**by (Blistery, isoform A) in Drosophila melanogaster**

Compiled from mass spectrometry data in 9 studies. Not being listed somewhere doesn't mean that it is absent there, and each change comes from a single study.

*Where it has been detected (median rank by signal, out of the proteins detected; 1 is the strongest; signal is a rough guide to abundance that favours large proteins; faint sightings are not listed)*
female reproductive tract: rank 640 of 1700 (1 study)
whole body: rank 1400 of 4900 (2 studies, 1100 to 1600)
head: rank 1600 of 5100 (2 studies, 1400 to 1800)
larva: rank 2400 of 5100 (2 studies, 2400 to 2500)
prepupa: rank 2900 of 6900 (1 study)
testis: rank 3400 of 5700 (1 study)

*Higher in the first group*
P. entomophila infection (6 h) vs uninfected, in dissected guts of adult male Drosophila melanogaster: 2.3-fold (n=5)
P. entomophila infection (16 h) vs uninfected, in dissected guts of adult male Drosophila melanogaster: 2.8-fold (n=5)
P. entomophila infection (16 h) vs uninfected, in dissected guts of adult female Drosophila melanogaster: 2.9-fold (n=5)

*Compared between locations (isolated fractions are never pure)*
jump muscle vs flight muscle, in Drosophila melanogaster: 1.3-fold higher (n=2)